== A0A140VJL8, Inositol-1-monophosphatase, Homo sapiens ==

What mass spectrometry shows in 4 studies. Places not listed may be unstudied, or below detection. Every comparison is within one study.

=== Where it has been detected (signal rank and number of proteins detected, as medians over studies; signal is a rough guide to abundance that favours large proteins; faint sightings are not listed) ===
blood platelets	rank 1000 of 4100 (1 study)
coronary artery smooth muscle cells	rank 1300 of 3600 (2 studies, 1200 to 1300)
T2 cells	rank 1800 of 4700 (1 study)